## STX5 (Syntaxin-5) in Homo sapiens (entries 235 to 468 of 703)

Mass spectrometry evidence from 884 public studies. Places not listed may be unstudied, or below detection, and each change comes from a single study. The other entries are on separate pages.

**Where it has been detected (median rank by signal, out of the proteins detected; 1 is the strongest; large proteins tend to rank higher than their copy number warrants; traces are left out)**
* SW1463 cells	#3000 of 8600 (1 study)
* HEK293 cells	#2700 of 7100 (32 studies, middle half 2100 to 3700)
* iPSC-derived astrocytes	#2700 of 6800 (4 studies, 1800 to 3400)
* skin-derived mast cells	#2100 of 4100 (1 study)
* SUM159PT cells	#2400 of 5600 (5 studies, 2000 to 3800)
* glioblastoma cells	#2800 of 7200 (3 studies, 2400 to 3600)
* MM.1S cells	#2500 of 5900 (7 studies, 2200 to 3300)
* A549-hACE2 cells (Homo sapiens with Severe acute respiratory syndrome coronavirus 2)	#2700 of 6700 (1 study)
* SNU-C5 cells (Homo sapiens with Escherichia coli)	#3100 of 9100 (1 study)
* Capan-2 cells	#2300 of 4900 (1 study)
* HFFF2 cells	#2700 of 6700 (1 study)
* NCI-H929 cells	#3000 of 8500 (1 study)
* NCI-H292 cells	#2500 of 6000 (1 study)
* HFF-1 cells (Homo sapiens with Human betaherpesvirus 5)	#2300 of 5100 (1 study)
* jejunal enterocytes	#2600 of 6200 (1 study)
* Ramos cells	#2500 of 5500 (4 studies, 2000 to 2900)
* SW620 cells	#2700 of 6800 (3 studies, 2200 to 3200)
* U251 cells	#2400 of 5400 (3 studies, 2400 to 2500)
* CD34+ hematopoietic stem/progenitor cells	#2800 of 7000 (1 study)
* 1BR3-hTERT cells	#2900 of 7400 (1 study)
* endothelial colony forming cells	#3000 of 8300 (1 study)
* exocrine pancreas parenchyma	#2500 of 5900 (1 study)
* brain endothelial cells	#3100 of 8500 (1 study)
* blood	#1900 of 3400 (1 study)
* fibroblasts (Homo sapiens with human cytomegalovirus)	#2700 of 6600 (1 study)
* NB1 cells	#3100 of 8300 (2 studies, 2800 to 3300)
* bone marrow mesenchymal stromal cells	#2300 of 4800 (2 studies, 1800 to 2900)
* pelvis bone marrow	#2500 of 5500 (1 study)
* HGEK-16 gingival keratinocytes (Homo sapiens with Aggregatibacter aphrophilus with Aggregatibacter actinomycetemcomitans)	#1900 of 3300 (1 study)
* Ishikawa cells	#2500 of 5400 (2 studies, 2200 to 2700)
* stem cell-derived cerebral organoids	#2500 of 5600 (1 study)
* ventricular zone	#1700 of 2600 (1 study)
* colorectal tumor	#3000 of 8000 (2 studies, 2200 to 3900)
* N/TERT keratinocytes	#2300 of 4700 (1 study)
* IMR-90 cells	#2900 of 7500 (1 study)
* induced pluripotent stem cells	#3000 of 7700 (12 studies, middle half 2600 to 3200)
* lymphoma cell lines	#3200 of 9100 (1 study)
* vertebra	#2600 of 5700 (1 study)
* leukemic stem/progenitor cells	#3000 of 7800 (1 study)
* SQ20B cells	#1900 of 3200 (1 study)
* MCF-7 cells	#2400 of 5000 (23 studies, middle half 2200 to 2800)
* VM-Cub-1 cells	#1700 of 2400 (1 study)
* A-498 cells	#2900 of 7400 (1 study)
* HFFF2 cells (Homo sapiens with Human betaherpesvirus 5)	#2800 of 6800 (1 study)
* aortic endothelial cells	#2700 of 6100 (2 studies, 2400 to 3000)
* HCCLM3 cells	#2600 of 5800 (1 study)
* Caco-2 cells	#2300 of 4500 (3 studies, 1700 to 3000)
* liver sinusoidal endothelial cells	#2900 of 6800 (1 study)
* Ewing sarcoma cells	#3000 of 7300 (1 study)
* pancreatic stellate cells	#2200 of 4200 (1 study)
* luminal progenitor cells	#2600 of 5800 (1 study)
* SW1990 cells	#2900 of 7000 (1 study)
* glioblastoma primary cells	#1900 of 3200 (1 study)
* rectal cancer	#2200 of 4000 (1 study)
* RPMI-8226 cells	#2700 of 6200 (2 studies)
* KG-1a cells	#2700 of 6000 (1 study)
* cytotrophoblast progenitor cells	#1900 of 2900 (1 study)
* RCC4 cells	#2800 of 6300 (1 study)
* enteroids	#2800 of 6300 (1 study)
* A549 cells (Homo sapiens with Human adenovirus C serotype 5)	#2600 of 5600 (1 study)
* LP-1 cells	#3200 of 8100 (1 study)
* ileum	#2100 of 3500 (1 study)
* MCF7 and T47D cells	#3000 of 7400 (1 study)
* SNU-C5 cells	#3100 of 8000 (1 study)
* pericytes (Homo sapiens with Human immunodeficiency virus 1 with Severe acute respiratory syndrome coronavirus 2)	#2800 of 6500 (1 study)
* JHOC-5 cells	#2900 of 6900 (2 studies, 2400 to 3400)
* intestinal organoid monolayers (Homo sapiens with microbial community)	#2800 of 6300 (1 study)
* RH36 cells	#2300 of 4300 (1 study)
* primary hepatocytes	#2600 of 5400 (2 studies, 2500 to 2600)
* A549 cells	#2800 of 6500 (24 studies, middle half 2400 to 3100)
* pancreatic neuroendocrine neoplasm	#3000 of 7000 (1 study)
* HFF-1 cells (Homo sapiens with Monkeypox virus)	#2000 of 3000 (1 study)
* lung tumor	#2900 of 6600 (3 studies, 2300 to 2900)
* jejunal mucosa	#2900 of 6400 (1 study)
* AGS cells	#2600 of 5300 (3 studies, 2400 to 2900)
* SK-MEL-147 cells	#3200 of 8000 (1 study)
* skull	#2600 of 5100 (1 study)
* coronary artery endothelial cells	#2500 of 4800 (1 study)
* pericytes (Homo sapiens with Severe acute respiratory syndrome coronavirus 2)	#2900 of 6500 (1 study)
* testis	#2700 of 5700 (1 study)
* SCC61 cells	#2100 of 3300 (1 study)
* MEG-01 cells	#3100 of 7300 (2 studies, 3000 to 3200)
* cultured breast cell line	#3000 of 6900 (1 study)
* monocyte-derived mature dendritic cells (Homo sapiens with Human alphaherpesvirus 2)	#2300 of 3900 (1 study)
* HSC-6 cells	#2100 of 3200 (1 study)
* monocyte-derived mature dendritic cells (Homo sapiens with Human alphaherpesvirus 1)	#2300 of 3900 (1 study)
* anterior lens capsule	#2700 of 5500 (1 study)
* sperm	#2600 of 5000 (3 studies, 2500 to 2900)
* T-REx-293 cells	#3100 of 7100 (2 studies, 2400 to 3800)
* spleen	#2100 of 3200 (1 study)
* Panc 10.05 cells	#2700 of 5500 (1 study)
* A549 cells (Homo sapiens with Severe acute respiratory syndrome coronavirus 2)	#2200 of 3600 (3 studies, 2000 to 3800)
* HFFF-TERT fibroblasts (Homo sapiens with Human betaherpesvirus 5)	#3100 of 7000 (2 studies, 3000 to 3100)
* HUVEC	#3000 of 6500 (5 studies, 2100 to 3200)
* iPSC-derived retinal pigment epithelium	#3200 of 7600 (1 study)
* dermal microvascular endothelial cells	#3000 of 6700 (2 studies, 2800 to 3200)
* peripheral blood leukemia cells	#2800 of 5600 (3 studies, 2700 to 3300)
* 3D bone model	#2100 of 3300 (1 study)
* A549 cells (Homo sapiens with Simian adenovirus Y25 with Severe acute respiratory syndrome coronavirus 2)	#3000 of 6400 (1 study)
* breast tumor	#2600 of 4900 (3 studies, 2600 to 2700)
* acute myeloid leukemia cells	#2400 of 4300 (1 study)
* RPE1 cells	#2700 of 5100 (2 studies, 1800 to 3600)
* Caco-2 cells (Homo sapiens with Severe acute respiratory syndrome coronavirus 2)	#2700 of 5100 (4 studies, 2200 to 3400)
* HK-2 cells (Homo sapiens with Severe acute respiratory syndrome coronavirus 2)	#2500 of 4300 (1 study)
* Hs 578T cells	#2800 of 5600 (2 studies, 1900 to 3700)
* THP-1 macrophages	#2800 of 5500 (7 studies, 1600 to 3600)
* VCaP cells	#3000 of 6300 (2 studies, 2900 to 3100)
* RC-K8 cells	#3300 of 7800 (1 study)
* temporal cortex	#2800 of 5300 (1 study)
* gingival fibroblasts (Homo sapiens with Human alphaherpesvirus 1)	#2700 of 5200 (1 study)
* bone marrow mesenchymal progenitor cells	#2200 of 3500 (1 study)
* HT-29 cells	#3300 of 7500 (5 studies, 2000 to 5000)
* trophectoderm-like cells	#3500 of 8600 (1 study)
* EA.hy926 cells	#3400 of 7900 (2 studies, 2700 to 4000)
* H1975 cells	#2100 of 3000 (1 study)
* cultured cancer cells	#3500 of 8300 (1 study)
* midbrain organoids	#3000 of 6300 (1 study)
* stem cell-derived islets	#2600 of 4700 (1 study)
* RKO cells	#3200 of 7000 (5 studies, 2900 to 3800)
* AML blasts	#2900 of 5800 (2 studies, 2700 to 3000)
* skin fibroblasts	#2500 of 4400 (5 studies, 1500 to 2700)
* K562 cells	#3200 of 7000 (15 studies, middle half 2400 to 4000)
* A673 cells	#2900 of 5900 (2 studies, 2800 to 3100)
* mobilized peripheral blood CD34+ cells	#3500 of 8300 (1 study)
* HSMM-C3 cells	#2400 of 4100 (1 study)
* mature monocyte-derived dendritic cells	#2300 of 3800 (1 study)
* HGEK-16 gingival keratinocytes (Homo sapiens with Aggregatibacter aphrophilus)	#2200 of 3300 (1 study)
* HCT-15 cells	#2800 of 5400 (1 study)
* HGEK-16 gingival keratinocytes	#2100 of 3100 (1 study)
* SK-MEL-2 cells	#3100 of 6600 (1 study)
* dermal lymphatic endothelial cells	#2600 of 4600 (1 study)
* embryonic stem cells	#3300 of 7200 (5 studies, 2500 to 3600)
* SaOS-2 cells	#3200 of 7000 (1 study)
* monocyte-derived mature dendritic cells	#2400 of 3900 (1 study)
* SW480 cells	#3200 of 6900 (7 studies, 2300 to 4100)
* esophagus	#2900 of 5800 (3 studies, 2200 to 3500)
* glioblastoma stem cells	#2300 of 3400 (1 study)
* kidney tubulointerstitium	#3200 of 6800 (1 study)
* ovarian tumor	#3300 of 7300 (3 studies, 2900 to 3500)
* tonsil	#2700 of 5000 (1 study)
* cortical organoids	#2700 of 4900 (4 studies, 2200 to 3300)
* endothelial cells	#2600 of 4300 (1 study)
* MIA PaCa-2 cells	#3100 of 6400 (6 studies, 2500 to 3300)
* OCI-AML3 cells	#2800 of 5200 (2 studies, 2300 to 3300)
* HUVEC-CS cells	#3000 of 5900 (1 study)
* MD55A3 cells	#3400 of 7700 (1 study)
* HBEC3-KT cells	#2700 of 4600 (1 study)
* AML cells	#3000 of 5800 (4 studies, 2300 to 3700)
* JJN-3 cells	#3600 of 8400 (1 study)
* PeTa cells	#2400 of 3700 (1 study)
* H1299 cells	#3400 of 7500 (2 studies, 3000 to 3800)
* GP2d cells	#3100 of 6200 (1 study)
* iPSC-derived cardiomyocytes	#3200 of 6500 (3 studies, 2700 to 3800)
* OVSAHO cells	#2800 of 5000 (1 study)
* UT-7 cells	#3000 of 5900 (1 study)
* MRC-5 cells	#2700 of 4700 (2 studies, 2000 to 3500)
* iPSC-derived macrophages	#3400 of 7200 (2 studies, 3200 to 3500)
* MV4-11 cells	#3300 of 7000 (4 studies, 2600 to 3900)
* SD-1 cells	#3000 of 5700 (1 study)
* HepAD38 cells	#2600 of 4400 (1 study)
* NBL-S cells	#2500 of 3900 (1 study)
* prostate cancer cells	#3600 of 8400 (2 studies, 3000 to 4300)
* liver	#2800 of 4900 (13 studies, middle half 2200 to 3000)
* dentate gyrus	#2800 of 4900 (1 study)
* skin organoid epidermis	#3400 of 7100 (1 study)
* myotubes	#2800 of 4800 (1 study)
* QH cells	#2400 of 3500 (1 study)
* telencephalic organoids	#3100 of 5900 (1 study)
* HCT116 cells	#3200 of 6300 (21 studies, middle half 2600 to 3400)
* iPSC-derived myoblasts	#3100 of 5700 (1 study)
* memory T cells	#3000 of 5500 (1 study)
* macrophages	#2500 of 3900 (1 study)
* thyroid gland	#2600 of 4100 (2 studies, 2500 to 2700)
* SK-MEL-239 cells	#2800 of 4700 (1 study)
* cancer cell lines	#3400 of 6900 (2 studies, 2700 to 4100)
* SH-SY5Y cells	#3500 of 7500 (11 studies, middle half 3400 to 3800)
* HPNE cells	#2900 of 4900 (1 study)
* PANC-1 cells	#3500 of 7200 (4 studies, 3200 to 3600)
* intermediate monocytes	#2600 of 4100 (1 study)
* MOLM-13 cells	#3600 of 7600 (2 studies, 3300 to 3800)
* EGI-1 cells	#3100 of 5800 (1 study)
* colon mucosa	#2800 of 4600 (2 studies, 2700 to 2900)
* intestinal epithelial cell monolayers	#3000 of 5500 (1 study)
* blood neutrophils	#2600 of 4100 (5 studies, 2100 to 3100)
* synovial fibroblasts	#3200 of 6000 (1 study)
* pluripotent stem cell-derived neurons	#2600 of 4100 (1 study)
* MCF10A cells	#3500 of 7200 (5 studies, 380 to 3900)
* Jurkat cells	#3600 of 7500 (8 studies, middle half 3400 to 3900)
* NCI-H2030 cells	#3100 of 5600 (2 studies, 2500 to 3700)
* HAP1 cells	#3500 of 7100 (10 studies, middle half 2500 to 3700)
* AMO-1 cells	#3000 of 5300 (1 study)
* H460 cells	#3400 of 6500 (1 study)
* jejunal enteroids	#3400 of 6700 (1 study)
* SNU-423 cells	#3400 of 6600 (1 study)
* CD4+ CAR-T cells	#3000 of 5100 (1 study)
* neural progenitor cells	#3600 of 7500 (2 studies, 3400 to 3800)
* A375 cells	#3300 of 6100 (11 studies, middle half 2800 to 3800)
* GSC456 glioblastoma stem cells	#3500 of 7000 (1 study)
* cervical squamous cell carcinoma cells	#3300 of 6300 (1 study)
* SiHa cells (Homo sapiens with Human papillomavirus type 16)	#2600 of 3900 (1 study)
* HMy2.C1R cells	#3700 of 7700 (1 study)
* JeKo-1 cells	#3100 of 5500 (1 study)
* limbal epithelial stem cells	#2700 of 4100 (1 study)
* BJ-5ta cells	#3400 of 6400 (1 study)
* ovarian carcinoma	#2800 of 4400 (1 study)
* dental pulp stem cells	#2800 of 4400 (1 study)
* T cells	#3100 of 5300 (2 studies, 2700 to 3400)
* vertebra bone marrow	#3100 of 5400 (1 study)
* iPSC-derived cortical neurons	#3100 of 5500 (2 studies, 2300 to 4000)
* patient-derived glioblastoma cells	#2700 of 4100 (1 study)
* RD cells	#3700 of 7700 (2 studies, 3000 to 4400)
* MAST109 cells	#4000 of 8700 (1 study)
* CD4+CCR6+ T cells	#3000 of 5000 (1 study)
* medulloblastoma tumor	#3900 of 8300 (1 study)
* umbilical vein endothelial cells	#3300 of 5900 (3 studies, 2900 to 3300)
* MM6 cells	#3300 of 5900 (1 study)
* iPSC-derived neurons	#3700 of 7500 (4 studies, 3500 to 4700)
* colorectal adenoma	#3400 of 6300 (2 studies, 2700 to 4100)
* OPM-2 cells	#3900 of 8100 (1 study)
* Mono-Mac-6 cells	#3300 of 6000 (1 study)
* Mast97 cells	#4000 of 8700 (1 study)
* NT2-D1 cells	#3000 of 4800 (1 study)
* LS1034 cells	#3900 of 7900 (1 study)
* MDA-MB-415 cells	#2800 of 4000 (1 study)
* NB4 cells	#3400 of 6000 (1 study)
* Huh7 xenograft tumor (Homo sapiens with Mus musculus)	#2900 of 4400 (1 study)
* A2780 cells	#3500 of 6300 (2 studies, 3400 to 3600)
* naive T cells	#3200 of 5400 (1 study)
* peripheral blood AML blasts	#3300 of 5500 (1 study)
* RS4;11 cells	#3300 of 5800 (1 study)
* breast	#3600 of 6600 (2 studies, 2300 to 4800)
* OV81.2 cells	#3700 of 7200 (1 study)
* KCNR cells	#4100 of 8700 (1 study)
* OCI-AML2 cells	#3200 of 5200 (2 studies, 2700 to 3700)